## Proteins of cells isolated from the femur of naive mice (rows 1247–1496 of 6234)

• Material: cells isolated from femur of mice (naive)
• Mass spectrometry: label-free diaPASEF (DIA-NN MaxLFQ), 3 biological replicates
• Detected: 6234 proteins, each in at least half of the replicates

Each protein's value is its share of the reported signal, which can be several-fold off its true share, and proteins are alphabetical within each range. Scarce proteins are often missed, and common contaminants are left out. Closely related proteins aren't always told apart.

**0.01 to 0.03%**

| Symbol | Description |
| --- | --- |
| Abcb10 | ATP-binding cassette sub-family B member 10, mitochondrial |
| Abi1 | Abl interactor 1 |
| Acaa1a | 3-ketoacyl-CoA thiolase A, peroxisomal |
| Acadvl | Very long-chain specific acyl-CoA dehydrogenase, mitochondrial |
| Acot1/Acot2 | Acyl-coenzyme A thioesterase 1 |
| Adgrg3 | Adhesion G protein-coupled receptor G3 |
| Adss1 | Adenylosuccinate synthetase isozyme 1 |
| Aifm1 | Apoptosis-inducing factor 1, mitochondrial |
| Aldh18a1 | Delta-1-pyrroline-5-carboxylate synthase |
| Aldh4a1 | Delta-1-pyrroline-5-carboxylate dehydrogenase, mitochondrial |
| Ampd2 | AMP deaminase 2 |
| Ap1b1/Ap2b1 | AP-1 complex subunit beta-1 |
| Apoe | Apolipoprotein E |
| Arhgap17 | Rho GTPase-activating protein 17 |
| Arhgef2 | Rho guanine nucleotide exchange factor 2 |
| Arl8a/Arl8b | ADP-ribosylation factor-like protein 8A |
| Ass1 | Argininosuccinate synthase |
| Atad3a | ATPase family AAA domain-containing protein 3A |
| Atp1b3 | Sodium/potassium-transporting ATPase subunit beta-3 |
| Atp2a3 | Sarcoplasmic/endoplasmic reticulum calcium ATPase 3 |
| Atp6v1c1 | V-type proton ATPase subunit C 1 |
| B2m | Beta-2-microglobulin |
| Bax | Apoptosis regulator BAX |
| Blmh | Bleomycin hydrolase |
| Bsn | Protein bassoon |
| C5 | Complement C5 |
| Ca3 | Carbonic anhydrase 3 |
| Cad | Multifunctional protein CAD |
| Casp3 | Caspase-3 |
| Cast | Calpastatin |
| Ccdc124 | Coiled-coil domain-containing protein 124 |
| Ccdc30 | Coiled-coil domain-containing protein 30 |
| Ccdc47 | PAT complex subunit CCDC47 |
| Cd2bp2 | CD2 antigen cytoplasmic tail-binding protein 2 |
| Cd74 | H-2 class II histocompatibility antigen gamma chain |
| Cdc5l | Cell division cycle 5-like protein |
| Cdk1 | Cyclin-dependent kinase 1 |
| Cep131 | Centrosomal protein of 131 kDa |
| Chchd3 | MICOS complex subunit Mic19 |
| Cisd2 | CDGSH iron-sulfur domain-containing protein 2 |
| Ckb | Creatine kinase B-type |
| Clic4 | Chloride intracellular channel protein 4 |
| Cnp | 2',3'-cyclic-nucleotide 3'-phosphodiesterase |
| Cnpy2 | Protein canopy homolog 2 |
| Col1a2 | Collagen alpha-2(I) chain |
| Copa | Coatomer subunit alpha |
| Cops2 | COP9 signalosome complex subunit 2 |
| Crlf3 | Cytokine receptor-like factor 3 |
| Csde1 | Cold shock domain-containing protein E1 |
| Csnk2b | Casein kinase II subunit beta |
| Ctsh | Pro-cathepsin H |
| Cyb5b | Cytochrome b5 type B |
| Dcun1d1 | DCN1-like protein 1 |
| Ddx3x | ATP-dependent RNA helicase DDX3X |
| Decr1 | 2,4-dienoyl-CoA reductase [(3E)-enoyl-CoA-producing], mitochondrial |
| Dmtn | Dematin |
| Dnm1l | Dynamin-1-like protein |
| Dnm2 | Dynamin-2 |
| Dync1i2 | Cytoplasmic dynein 1 intermediate chain 2 |
| Eci1 | Enoyl-CoA delta isomerase 1, mitochondrial |
| Edc4 | Enhancer of mRNA-decapping protein 4 |
| Edf1 | Endothelial differentiation-related factor 1 |
| Efhd1/Efhd2 | EF-hand domain-containing protein D1 |
| Eif3b | Eukaryotic translation initiation factor 3 subunit B |
| Eif3k | Eukaryotic translation initiation factor 3 subunit K |
| Eif4g2 | Eukaryotic translation initiation factor 4 gamma 2 |
| Eloc | Elongin-C |
| Ero1a | ERO1-like protein alpha |
| Evl | Ena/VASP-like protein |
| Fam184a | Family with sequence similarity 184, member A |
| Fanci | Fanconi anemia group I protein homolog |
| Fbxw2 | F-box/WD repeat-containing protein 2 |
| Fcgr2 | Low affinity immunoglobulin gamma Fc region receptor II |
| Fgb | Fibrinogen beta chain |
| Fgfr1op2 | FGFR1 oncogene partner 2 homolog |
| Fgg | Fibrinogen gamma chain |
| Gabpa | GA-binding protein alpha chain |
| Ganc | Neutral alpha-glucosidase C |
| Get3 | ATPase GET3 |
| Gigyf2 | GRB10-interacting GYF protein 2 |
| Gpx4 | Phospholipid hydroperoxide glutathione peroxidase GPX4 |
| Gsdmd | Gasdermin-D |
| Gspt2/Gspt1 | Eukaryotic peptide chain release factor GTP-binding subunit ERF3B |
| Gtf2f2 | General transcription factor IIF subunit 2 |
| Gtf2i | General transcription factor II-I |
| Gtpbp4 | GTP-binding protein 4 |
| H2-Q10 | H-2 class I histocompatibility antigen, Q10 alpha chain |
| Hdac7 | Histone deacetylase 7 |
| Hdlbp | Vigilin |
| Hk2 | Hexokinase-2 |
| Hmgn5 | High mobility group nucleosome-binding domain-containing protein 5 |
| Hnrnpr | Heterogeneous nuclear ribonucleoprotein R |
| Huwe1 | E3 ubiquitin-protein ligase HUWE1 |
| Iars1 | Isoleucine--tRNA ligase, cytoplasmic |
| Igbp1 | Immunoglobulin-binding protein 1 |
| Ik | Protein Red |
| Ilf3 | Interleukin enhancer-binding factor 3 |
| Inpp5d | Phosphatidylinositol 3,4,5-trisphosphate 5-phosphatase 1 |
| Ipo7 | Importin-7 |
| Iqgap2 | Ras GTPase-activating-like protein IQGAP2 |
| Itih3 | Inter-alpha-trypsin inhibitor heavy chain H3 |
| Jpt2 | Jupiter microtubule associated homolog 2 |
| Lamtor3 | Ragulator complex protein LAMTOR3 |
| Larp1 | La-related protein 1 |
| Lcp2 | Lymphocyte cytosolic protein 2 |
| Lonp1 | Lon protease homolog, mitochondrial |
| Lrch4 | Leucine-rich repeat and calponin homology domain-containing protein 4 |
| Lrpap1 | Alpha-2-macroglobulin receptor-associated protein |
| Lrpprc | Leucine-rich PPR motif-containing protein, mitochondrial |
| Lrrc47 | Leucine-rich repeat-containing protein 47 |
| Lsm14a | Protein LSM14 homolog A |
| Lsm4 | U6 snRNA-associated Sm-like protein LSm4 |
| Manf | Mesencephalic astrocyte-derived neurotrophic factor |
| Mapk14 | Mitogen-activated protein kinase 14 |
| Mat2b | Methionine adenosyltransferase 2 subunit beta |
| Mbnl2/Mbnl1 | Muscleblind-like protein 2 |
| Mesd | LRP chaperone MESD |
| Mfsd6 | Major facilitator superfamily domain-containing protein 6 |
| Mien1 | Migration and invasion enhancer 1 |
| Mlec | Malectin |
| Mob1a | MOB kinase activator 1A |
| Mtrr | Methionine synthase reductase |
| Myh2 | Myosin-2 |
| Naga | Alpha-N-acetylgalactosaminidase |
| Ncstn | Nicastrin |
| Ndufb11 | NADH dehydrogenase [ubiquinone] 1 beta subcomplex subunit 11, mitochondrial |
| Ndufb6 | NADH dehydrogenase [ubiquinone] 1 beta subcomplex subunit 6 |
| Ndufs3 | NADH dehydrogenase [ubiquinone] iron-sulfur protein 3, mitochondrial |
| Ndufs6 | NADH dehydrogenase [ubiquinone] iron-sulfur protein 6, mitochondrial |
| Ndufv1 | NADH dehydrogenase [ubiquinone] flavoprotein 1, mitochondrial |
| Nipsnap3a | Nipsnap homolog 3A |
| Nit2 | Omega-amidase NIT2 |
| Npepps | Puromycin-sensitive aminopeptidase |
| Npm3 | Nucleoplasmin-3 |
| Nup210 | Nuclear pore membrane glycoprotein 210 |
| Nup62 | Nuclear pore glycoprotein p62 |
| Nup93 | Nuclear pore complex protein Nup93 |
| Pabpn1 | Polyadenylate-binding protein 2 |
| Pacsin2 | Protein kinase C and casein kinase substrate in neurons protein 2 |
| Pcmt1 | Protein-L-isoaspartate(D-aspartate) O-methyltransferase |
| Pfdn1 | Prefoldin subunit 1 |
| Phpt1 | 14 kDa phosphohistidine phosphatase |
| Pklr | Pyruvate kinase PKLR |
| Plcg2 | 1-phosphatidylinositol 4,5-bisphosphate phosphodiesterase gamma-2 |
| Plscr1 | Phospholipid scramblase 1 |
| Ppil1 | Peptidyl-prolyl cis-trans isomerase-like 1 |
| Ppm1a | Protein phosphatase 1A |
| Ppp1r7 | Protein phosphatase 1 regulatory subunit 7 |
| Ppp2r5a | Serine/threonine-protein phosphatase 2A 56 kDa regulatory subunit alpha isoform |
| Ppp3ca | Protein phosphatase 3 catalytic subunit alpha |
| Ppp6r1 | Serine/threonine-protein phosphatase 6 regulatory subunit 1 |
| Prc1 | Protein regulator of cytokinesis 1 |
| Prkaca/Prkacb | cAMP-dependent protein kinase catalytic subunit alpha |
| Prps1l1 | Ribose-phosphate diphosphokinase |
| Psip1 | PC4 and SFRS1-interacting protein |
| Psma6 | Proteasome subunit alpha type-6 |
| Psmb3 | Proteasome subunit beta type-3 |
| Psmb7 | Proteasome subunit beta type-7 |
| Psmb8 | Proteasome subunit beta type-8 |
| Psmd7 | 26S proteasome non-ATPase regulatory subunit 7 |
| Ptpn13 | Tyrosine-protein phosphatase non-receptor type 13 |
| Rab32 | Ras-related protein Rab-32 |
| Rbm15b | Putative RNA-binding protein 15B |
| Rbm17 | Splicing factor 45 |
| Rbm38 | RNA-binding protein 38 |
| Rnpep | Aminopeptidase B |
| Rpa1 | Replication protein A 70 kDa DNA-binding subunit |
| Rtcb | RNA-splicing ligase RtcB homolog |
| Sae1 | SUMO-activating enzyme subunit 1 |
| Sec61b | Protein transport protein Sec61 subunit beta |
| Selenoh | Selenoprotein H |
| Serpina1b/Serpina1c/Serpina1d/… | Alpha-1-antitrypsin 1-2 |
| Serpinh1 | Serpin H1 |
| Sfxn1 | Sideroflexin-1 |
| Sh3bp1 | SH3 domain-binding protein 1 |
| Skap2 | Src kinase-associated phosphoprotein 2 |
| Slc14a1 | Urea transporter 1 |
| Slc25a3 | Solute carrier family 25 member 3 |
| Slc2a3 | Solute carrier family 2, facilitated glucose transporter member 3 |
| Smarca5 | SWI/SNF-related matrix-associated actin-dependent regulator of chromatin subfamily A member 5 |
| Smc4 | Structural maintenance of chromosomes protein 4 |
| Smchd1 | Structural maintenance of chromosomes flexible hinge domain-containing protein 1 |
| Snrnp200 | U5 small nuclear ribonucleoprotein 200 kDa helicase |
| Snrpe | Small nuclear ribonucleoprotein E |
| Snw1 | SNW domain-containing protein 1 |
| Snx1 | Sorting nexin-1 |
| Snx2 | Sorting nexin-2 |
| Sord | Sorbitol dehydrogenase |
| Sp110 | Sp110 nuclear body protein |
| Srsf10 | Serine/arginine-rich splicing factor 10 |
| Steap3 | Metalloreductase STEAP3 |
| Strn | Striatin |
| Stx4 | Syntaxin-4 |
| Stx7 | Syntaxin-7 |
| Suclg1 | Succinate--CoA ligase [ADP/GDP-forming] subunit alpha, mitochondrial |
| Taok3 | Serine/threonine-protein kinase TAO3 |
| Tekt2 | Tektin-2 |
| Tfg | TFG protein |
| Timm44 | Mitochondrial import inner membrane translocase subunit TIM44 |
| Tlk2 | Serine/threonine-protein kinase tousled-like 2 |
| Tmem14c | Transmembrane protein 14C |
| Tmsb4x | Thymosin beta-4 |
| Tmx4 | Thioredoxin-related transmembrane protein 4 |
| Tollip | Toll-interacting protein |
| Tomm34 | Mitochondrial import receptor subunit TOM34 |
| Tor1aip1 | Torsin-1A-interacting protein 1 |
| Tpp1 | Tripeptidyl-peptidase 1 |
| Trim2 | Tripartite motif-containing protein 2 |
| Trir | Telomerase RNA component interacting RNase |
| Tsn | Translin |
| Ttll12 | Tubulin--tyrosine ligase-like protein 12 |
| Tubb2a/Tubb2b | Tubulin beta-2A chain |
| U2surp | U2 snRNP-associated SURP motif-containing protein |
| Ube2o | (E3-independent) E2 ubiquitin-conjugating enzyme UBE2O |
| Ubl4a | Ubiquitin-like protein 4A |
| Ublcp1 | Ubiquitin-like domain-containing CTD phosphatase 1 |
| Uchl3 | Ubiquitin carboxyl-terminal hydrolase isozyme L3 |
| Ufm1 | Ubiquitin-fold modifier 1 |
| Ugp2 | UTP--glucose-1-phosphate uridylyltransferase |
| Uhrf1 | E3 ubiquitin-protein ligase UHRF1 |
| Xpc | DNA repair protein complementing XP-C cells homolog |
| Xpnpep1 | Xaa-Pro aminopeptidase 1 |
| Xpo1 | Exportin-1 |
| Xpo5 | Exportin-5 |
| Yars1 | Tyrosine--tRNA ligase, cytoplasmic |
| Ywhaq | 14-3-3 protein theta |
| Zranb2 | Zinc finger Ran-binding domain-containing protein 2 |

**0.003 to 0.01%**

| Gene | Protein |
| --- | --- |
| Atp6v1c2/Atp6v1c1 | V-type proton ATPase subunit C 2 |
| Ces2g | Carboxylic ester hydrolase |
| Cpne1 | Copine-1 |
| Cwc15 | Spliceosome-associated protein CWC15 homolog |
| D8Ertd738e | Leydig cell tumor 10 kDa protein homolog |
| Dazap1 | DAZ-associated protein 1 |
| Dnase2 | Deoxyribonuclease-2-alpha |
| Dock8 | Dedicator of cytokinesis protein 8 |
| FRRS1 | Ferric-chelate reductase 1 |
| Grn | Progranulin |
| Inca1 | Protein INCA1 |
| Isyna1 | Inositol-3-phosphate synthase 1 |
| Ivd | Isovaleryl-CoA dehydrogenase, mitochondrial |
| Limd2 | LIM domain-containing protein 2 |
| Pbdc1 | Protein PBDC1 |
| Pdcd5 | Programmed cell death protein 5 |
| Pin1 | Peptidyl-prolyl cis-trans isomerase NIMA-interacting 1 |
| Plbd2 | Putative phospholipase B-like 2 |
| Plpbp | Pyridoxal phosphate homeostasis protein |
| Rab1a | Ras-related protein Rab-1A |
| Rab3d | Ras-related protein Rab-3D |
| Rpl22l1 | Ribosomal protein eL22-like 1 |
| Ybx3 | Y-box-binding protein 3 |